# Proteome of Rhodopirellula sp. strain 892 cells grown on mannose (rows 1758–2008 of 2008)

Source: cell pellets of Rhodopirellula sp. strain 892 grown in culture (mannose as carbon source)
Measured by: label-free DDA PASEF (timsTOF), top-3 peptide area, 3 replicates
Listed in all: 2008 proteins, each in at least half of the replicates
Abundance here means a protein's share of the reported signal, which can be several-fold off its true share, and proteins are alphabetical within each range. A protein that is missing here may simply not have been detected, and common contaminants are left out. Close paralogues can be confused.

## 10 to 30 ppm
id,protein
NNIAPDME_00010,hypothetical protein
NNIAPDME_00145,Cytidylate kinase
NNIAPDME_00167,hypothetical protein
NNIAPDME_00417,hypothetical protein
NNIAPDME_00629,hypothetical protein
NNIAPDME_00636,Beta-galactosidase
NNIAPDME_00671,putative type II secretion system protein HxcR
NNIAPDME_00717,hypothetical protein
NNIAPDME_00900,hypothetical protein
NNIAPDME_00999,ISAs1 family transposase ISBlma7
NNIAPDME_01085,Autoinducer 2 sensor kinase/phosphatase LuxQ
NNIAPDME_01103,hypothetical protein
NNIAPDME_01160,Riboflavin synthase
NNIAPDME_01363,Bifunctional protein GlmU
NNIAPDME_01430,Xylose operon regulatory protein
NNIAPDME_01836,hypothetical protein
NNIAPDME_02022,Ribosome-binding ATPase YchF
NNIAPDME_02087,hypothetical protein
NNIAPDME_02144,Inner membrane protein YgaP
NNIAPDME_02309,hypothetical protein
NNIAPDME_02327,hypothetical protein
NNIAPDME_02399,hypothetical protein
NNIAPDME_02423,DNA mismatch repair protein MutL
NNIAPDME_02640,hypothetical protein
NNIAPDME_02690,Beta sliding clamp
NNIAPDME_03002,hypothetical protein
NNIAPDME_03047,hypothetical protein
NNIAPDME_03134,Beta-barrel assembly-enhancing protease
NNIAPDME_03360,10 kDa chaperonin
NNIAPDME_03381,hypothetical protein
NNIAPDME_03392,hypothetical protein
NNIAPDME_03406,hypothetical protein
NNIAPDME_03418,hypothetical protein
NNIAPDME_03515,Serine/threonine-protein kinase PknD
NNIAPDME_03524,Protocatechuate 3 4-dioxygenase beta chain
NNIAPDME_03542,Prolyl endopeptidase
NNIAPDME_03572,4-hydroxy-tetrahydrodipicolinate reductase
NNIAPDME_03629,hypothetical protein
NNIAPDME_03650,Riboflavin biosynthesis protein RibBA
NNIAPDME_03662,Arsenate reductase
NNIAPDME_03714,hypothetical protein
NNIAPDME_03731,Crotonobetainyl-CoA reductase
NNIAPDME_03787,hypothetical protein
NNIAPDME_03821,2 3 4 5-tetrahydropyridine-2 6-dicarboxylate N-acetyltransferase
NNIAPDME_03932,hypothetical protein
NNIAPDME_04059,hypothetical protein
NNIAPDME_04070,hypothetical protein
NNIAPDME_04087,hypothetical protein
NNIAPDME_04594,Chemotaxis protein methyltransferase 1
NNIAPDME_04637,hypothetical protein
NNIAPDME_04719,hypothetical protein
NNIAPDME_04881,hypothetical protein
NNIAPDME_04885,hypothetical protein
NNIAPDME_04920,hypothetical protein
NNIAPDME_05020,Maltoporin
NNIAPDME_05071,Acetate kinase
NNIAPDME_05084,hypothetical protein
NNIAPDME_05104,hypothetical protein
NNIAPDME_05115,hypothetical protein
NNIAPDME_05175,hypothetical protein
NNIAPDME_05178,hypothetical protein
NNIAPDME_05179,hypothetical protein
NNIAPDME_05236,Tol-Pal system protein TolB
NNIAPDME_05277,hypothetical protein
NNIAPDME_05320,hypothetical protein
NNIAPDME_05376,Arsenical-resistance protein Acr3
NNIAPDME_05436,hypothetical protein
NNIAPDME_05441,Beta-galactosidase
NNIAPDME_05563,hypothetical protein
NNIAPDME_05662,hypothetical protein
NNIAPDME_05710,hypothetical protein
NNIAPDME_06017,hypothetical protein
NNIAPDME_06033,hypothetical protein
NNIAPDME_06079,hypothetical protein
NNIAPDME_06085,Cell division coordinator CpoB
NNIAPDME_06188,N-acetylgalactosamine-6-O-sulfatase
NNIAPDME_06256,hypothetical protein
NNIAPDME_06368,HTH-type transcriptional activator RhaS
NNIAPDME_06402,hypothetical protein
NNIAPDME_06466,hypothetical protein
NNIAPDME_06594,Serine/threonine-protein kinase PknD
NNIAPDME_06699,hypothetical protein
NNIAPDME_06701,hypothetical protein
NNIAPDME_06791,Flagellar P-ring protein
NNIAPDME_06874,UvrABC system protein A

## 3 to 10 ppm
gene_or_accession,protein
NNIAPDME_00086,hypothetical protein
NNIAPDME_00132,Alpha-amylase 1
NNIAPDME_00154,Inositol 2-dehydrogenase/D-chiro-inositol 3-dehydrogenase
NNIAPDME_00347,hypothetical protein
NNIAPDME_00422,hypothetical protein
NNIAPDME_00543,3 6-anhydro-alpha-L-galactonate cycloisomerase
NNIAPDME_00631,hypothetical protein
NNIAPDME_00637,hypothetical protein
NNIAPDME_00644,hypothetical protein
NNIAPDME_00659,hypothetical protein
NNIAPDME_00701,Ubiquinone biosynthesis O-methyltransferase mitochondrial
NNIAPDME_00817,hypothetical protein
NNIAPDME_00838,Multidrug resistance protein MdtA
NNIAPDME_00871,hypothetical protein
NNIAPDME_00926,Glutathione-regulated potassium-efflux system protein KefC
NNIAPDME_00957,Cardiolipin synthase A
NNIAPDME_00993,hypothetical protein
NNIAPDME_01067,ATP-dependent helicase/deoxyribonuclease subunit B
NNIAPDME_01073,hypothetical protein
NNIAPDME_01114,CCA-adding enzyme
NNIAPDME_01316,Protein MtfA
NNIAPDME_01388,Adaptive-response sensory-kinase SasA
NNIAPDME_01419,hypothetical protein
NNIAPDME_01562,Ribonuclease PH
NNIAPDME_01583,Cyclic dehypoxanthine futalosine synthase
NNIAPDME_01646,N-acetylneuraminate epimerase
NNIAPDME_01654,Single-stranded-DNA-specific exonuclease RecJ
NNIAPDME_01760,hypothetical protein
NNIAPDME_01772,Outer membrane protein assembly factor BamB
NNIAPDME_01800,hypothetical protein
NNIAPDME_01810,Bifunctional glutamine synthetase adenylyltransferase/adenylyl-removing enzyme
NNIAPDME_01827,Transcription termination/antitermination protein NusG
NNIAPDME_01847,hypothetical protein
NNIAPDME_01855,hypothetical protein
NNIAPDME_01882,Inositol 2-dehydrogenase/D-chiro-inositol 3-dehydrogenase
NNIAPDME_01899,Glucose-1-phosphate thymidylyltransferase
NNIAPDME_02000,Chromosome partition protein Smc
NNIAPDME_02151,3-dehydroquinate synthase
NNIAPDME_02158,hypothetical protein
NNIAPDME_02169,3'-5' exoribonuclease YhaM
NNIAPDME_02253,hypothetical protein
NNIAPDME_02376,hypothetical protein
NNIAPDME_02377,hypothetical protein
NNIAPDME_02380,Ulvan-active sulfatase
NNIAPDME_02382,hypothetical protein
NNIAPDME_02563,hypothetical protein
NNIAPDME_02614,hypothetical protein
NNIAPDME_02623,hypothetical protein
NNIAPDME_02842,hypothetical protein
NNIAPDME_02871,2-succinylbenzoate--CoA ligase
NNIAPDME_02930,Imidazole glycerol phosphate synthase subunit HisH
NNIAPDME_02931,ATP-dependent RNA helicase SrmB
NNIAPDME_02953,Inositol 2-dehydrogenase/D-chiro-inositol 3-dehydrogenase
NNIAPDME_02989,Presqualene diphosphate synthase
NNIAPDME_02995,hypothetical protein
NNIAPDME_03012,Alpha-pyrone synthesis polyketide synthase-like Pks18
NNIAPDME_03113,Tyrosine recombinase XerC
NNIAPDME_03145,hypothetical protein
NNIAPDME_03152,hypothetical protein
NNIAPDME_03199,hypothetical protein
NNIAPDME_03291,hypothetical protein
NNIAPDME_03338,hypothetical protein
NNIAPDME_03376,Ditrans polycis-undecaprenyl-diphosphate synthase ((2E 6E)-farnesyl-diphosphate specific)
NNIAPDME_03487,Outer membrane protein assembly factor BamB
NNIAPDME_03502,3-isopropylmalate dehydratase small subunit 1
NNIAPDME_03512,Asparagine--tRNA ligase
NNIAPDME_03521,hypothetical protein
NNIAPDME_03555,Enterobactin exporter EntS
NNIAPDME_03567,hypothetical protein
NNIAPDME_03652,hypothetical protein
NNIAPDME_03674,Multidrug resistance protein MdtA
NNIAPDME_03679,hypothetical protein
NNIAPDME_03732,Fatty acid oxidation complex subunit alpha
NNIAPDME_03810,Acyl carrier protein
NNIAPDME_03872,Serine/threonine-protein kinase PknD
NNIAPDME_03923,Macrolide export ATP-binding/permease protein MacB
NNIAPDME_04020,Xylose operon regulatory protein
NNIAPDME_04060,hypothetical protein
NNIAPDME_04100,hypothetical protein
NNIAPDME_04265,Serine/threonine-protein kinase PknD
NNIAPDME_04345,hypothetical protein
NNIAPDME_04516,hypothetical protein
NNIAPDME_04581,Sensor protein FixL
NNIAPDME_04622,Fumarate reductase iron-sulfur subunit
NNIAPDME_04628,hypothetical protein
NNIAPDME_04629,Arylsulfatase
NNIAPDME_04711,RNA polymerase sigma factor RpoD
NNIAPDME_04731,D-alanine--D-alanine ligase
NNIAPDME_04734,hypothetical protein
NNIAPDME_04759,hypothetical protein
NNIAPDME_04761,hypothetical protein
NNIAPDME_04837,hypothetical protein
NNIAPDME_04950,hypothetical protein
NNIAPDME_04953,hypothetical protein
NNIAPDME_05035,N-acetylglucosaminyldiphosphoundecaprenol N-acetyl-beta-D-mannosaminyltransferase
NNIAPDME_05089,hypothetical protein
NNIAPDME_05168,hypothetical protein
NNIAPDME_05169,N-acetylgalactosamine-6-O-sulfatase
NNIAPDME_05173,hypothetical protein
NNIAPDME_05176,hypothetical protein
NNIAPDME_05196,Peptide methionine sulfoxide reductase MsrA
NNIAPDME_05227,hypothetical protein
NNIAPDME_05239,Type II secretion system protein E
NNIAPDME_05273,hypothetical protein
NNIAPDME_05311,Acetolactate synthase large subunit
NNIAPDME_05379,hypothetical protein
NNIAPDME_05381,hypothetical protein
NNIAPDME_05476,hypothetical protein
NNIAPDME_05508,N-acetylgalactosamine-6-O-sulfatase
NNIAPDME_05515,putative chromosome-partitioning protein ParB
NNIAPDME_05538,hypothetical protein
NNIAPDME_05549,N-acetylmannosamine kinase
NNIAPDME_05675,Thiol peroxidase
NNIAPDME_05732,ATP-dependent zinc metalloprotease FtsH
NNIAPDME_05785,Dihydroorotase
NNIAPDME_05912,hypothetical protein
NNIAPDME_05918,Xylose operon regulatory protein
NNIAPDME_05951,lipid kinase YegS
NNIAPDME_06013,Ulvan-active sulfatase
NNIAPDME_06014,Arylsulfatase
NNIAPDME_06032,Serine/threonine-protein kinase PknD
NNIAPDME_06034,hypothetical protein
NNIAPDME_06039,hypothetical protein
NNIAPDME_06170,hypothetical protein
NNIAPDME_06181,hypothetical protein
NNIAPDME_06184,hypothetical protein
NNIAPDME_06377,hypothetical protein
NNIAPDME_06429,hypothetical protein
NNIAPDME_06446,1 5-anhydro-D-fructose reductase
NNIAPDME_06708,hypothetical protein
NNIAPDME_06726,hypothetical protein
NNIAPDME_06730,Transcriptional regulatory protein LiaR
NNIAPDME_06817,(6-4) photolyase
NNIAPDME_06838,Histidinol-phosphate aminotransferase
NNIAPDME_06852,hypothetical protein
NNIAPDME_06905,hypothetical protein

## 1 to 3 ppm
gene_or_accession,name
NNIAPDME_00611,Putative beta-glucuronidase
NNIAPDME_01504,hypothetical protein
NNIAPDME_01553,hypothetical protein
NNIAPDME_01938,hypothetical protein
NNIAPDME_02494,hypothetical protein
NNIAPDME_02608,hypothetical protein
NNIAPDME_02742,Aspartate/prephenate aminotransferase
NNIAPDME_03005,ATP-dependent Clp protease ATP-binding subunit ClpX
NNIAPDME_03255,hypothetical protein
NNIAPDME_03371,putative ABC transporter ATP-binding protein YbiT
NNIAPDME_03967,hypothetical protein
NNIAPDME_04058,hypothetical protein
NNIAPDME_04524,Cobalt-zinc-cadmium resistance protein CzcA
NNIAPDME_05172,N-acetylgalactosamine-6-O-sulfatase
NNIAPDME_05228,hypothetical protein
NNIAPDME_05361,Outer membrane protein assembly factor BamB
NNIAPDME_05775,hypothetical protein
NNIAPDME_05794,hypothetical protein
NNIAPDME_06137,Multidrug resistance protein MdtA
NNIAPDME_06161,hypothetical protein
NNIAPDME_06166,UDP-glucose:undecaprenyl-phosphate glucose-1-phosphate transferase
NNIAPDME_06177,hypothetical protein
NNIAPDME_06285,hypothetical protein
NNIAPDME_06288,Bifunctional sulfatase/alpha-L-rhamnosidase
NNIAPDME_06289,hypothetical protein
NNIAPDME_06337,Phosphate transport system permease protein PstC
NNIAPDME_06478,hypothetical protein
NNIAPDME_06596,hypothetical protein
NNIAPDME_06724,hypothetical protein

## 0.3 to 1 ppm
gene_or_accession,protein_name
NNIAPDME_05167,N-acetylgalactosamine-6-O-sulfatase